Becn1, Beclin-1, Rattus norvegicus [Q91XJ1]

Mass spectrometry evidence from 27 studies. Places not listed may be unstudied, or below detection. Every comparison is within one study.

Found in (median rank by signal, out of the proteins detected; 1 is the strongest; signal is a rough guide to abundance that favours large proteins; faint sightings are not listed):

- neocortex; #1000 of 3300 (1 study)
- cortical neurons; #1400 of 4700 (1 study)
- PC12 cells; #1200 of 1900 (1 study)
- lateral septum; #2000 of 3800 (1 study)
- glomerulus; #3000 of 6200 (1 study)
- hippocampus; #3200 of 6800 (4 studies, 1600 to 4000)
- INS-1 832/13 cells; #2200 of 3200 (1 study)
- frontal cortex; #3300 of 6700 (1 study)
- medial amygdala; #2900 of 4500 (1 study)
- NR8383 cells; #3300 of 6000 (1 study)
- kidney; #3800 of 7600 (2 studies, 3700 to 3900)
- heart; #3500 of 6500 (2 studies, 3500 to 3600)
- heart primordium; #3900 of 7200 (1 study)
- spinal cord; #3700 of 6200 (3 studies, 1900 to 4200)
- cultured neuronal cells; #3700 of 6300 (1 study)
- kidney tubules; #3600 of 5900 (1 study)
- cerebellum molecular layer; #3600 of 5100 (1 study)
- primitive heart tube; #4300 of 7100 (1 study)
- bone marrow mesenchymal stromal cells; #4500 of 7300 (1 study)
- INS-1E cells; #5500 of 10000 (1 study)
- neurointermediate lobe of pituitary; #4600 of 6800 (1 study)

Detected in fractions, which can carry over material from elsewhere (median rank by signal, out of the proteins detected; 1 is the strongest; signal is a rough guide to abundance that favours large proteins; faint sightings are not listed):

- brain, synaptic vesicles; #420 of 3200 (1 study)

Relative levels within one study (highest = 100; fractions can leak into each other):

- fractions of INS-1E cells: cytoplasm 100, whole 46, membranes 39, nucleus 16

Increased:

- 3 days of differentiation vs undifferentiated myoblasts, in membrane-enriched fraction of rat L6 myoblast cell line differentiated into myotubes: 1.3x (n=3)
- 7-day myotubes vs undifferentiated myoblasts, in membrane-enriched fraction of rat L6 myoblast cell line differentiated into myotubes: 1.5x (n=3)

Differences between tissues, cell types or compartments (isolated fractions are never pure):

- synaptic vesicle fraction vs synaptosome fraction, in Rattus norvegicus brain: 6.3x higher (n=3)
- cytoplasm vs total lysate, in Rattus norvegicus INS-1E cells: 1.6x higher (n=3)